# Uncharacterized protein (SCO3897), Streptomyces coelicolor

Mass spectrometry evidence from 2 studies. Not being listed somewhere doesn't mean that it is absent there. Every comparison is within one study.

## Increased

* M1152 vs M145 at 33 h after inoculation — mycelium of Streptomyces coelicolor M1152 from batch fermentations vs mycelium of Streptomyces coelicolor M145 from batch fermentations — 4× (n=3)

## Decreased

* 65 h vs 33 h after inoculation (after vs before phosphate depletion) — mycelium of Streptomyces coelicolor M1152 from batch fermentations — 2.9× (n=3)
* tetracycline (0.25 µg/ml, 2 h) vs untreated, in wild type — 70S ribosome fractions from wild-type Streptomyces coelicolor A3(2) cells — 1.9× (n=4)